# Sus scrofa PPAT (Amidophosphoribosyltransferase) [F1RTV1]

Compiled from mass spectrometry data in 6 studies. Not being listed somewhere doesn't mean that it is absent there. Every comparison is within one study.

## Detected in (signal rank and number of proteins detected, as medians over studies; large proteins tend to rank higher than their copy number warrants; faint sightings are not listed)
- liver [rank 1100 of 5600 (1 study)]
- pancreas [rank 1600 of 6500 (2 studies, 1500 to 1700)]
- pituitary gland [rank 1900 of 6400 (1 study)]
- pancreatic ductal organoids [rank 3200 of 8300 (1 study)]
- granulosa cells [rank 3000 of 4300 (1 study)]